== Effect of arginine depletion by recombinant arginase 1 on RANKL-stimulated mouse preosteoclasts ==

Osteoclast precursors derived from mouse bone marrow were stimulated with M-CSF and RANKL in medium containing arginine. Recombinant arginase 1 was added to one set of cultures to break down extracellular arginine. The study found that osteoclast formation from these cells depends on extracellular arginine.

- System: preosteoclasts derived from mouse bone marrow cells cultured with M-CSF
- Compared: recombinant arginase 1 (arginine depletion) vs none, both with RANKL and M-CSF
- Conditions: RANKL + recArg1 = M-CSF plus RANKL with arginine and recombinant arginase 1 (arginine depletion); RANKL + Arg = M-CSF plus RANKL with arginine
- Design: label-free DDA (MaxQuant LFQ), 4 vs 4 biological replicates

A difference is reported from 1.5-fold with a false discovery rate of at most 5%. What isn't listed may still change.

Of 5519 proteins tested, none was higher and 5 lower in “RANKL + recArg1” than in “RANKL + Arg”.

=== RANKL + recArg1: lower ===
Symbol,Accession,Fold change,Same direction in
Fscn1,Q61553,3.4x,4/4
Top2a,Q01320,3.1x,4/4
Kpna2,P52293,2.6x,4/4
Nrp2,O35375,1.6x,4/4

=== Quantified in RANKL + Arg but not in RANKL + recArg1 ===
Symbol,Accession,Replicates detected
Cebpb,P28033,4/4

Five proteins pass the test, all lower with arginase: fascin, DNA topoisomerase 2-alpha, importin alpha-1 and neuropilin-2 are proteins that RANKL normally induces, and C/EBP-beta, a transcription factor involved in osteoclast differentiation, was not detected under arginase. This fits a selective blunting of part of the RANKL programme, including proliferation, rather than a global loss of protein synthesis.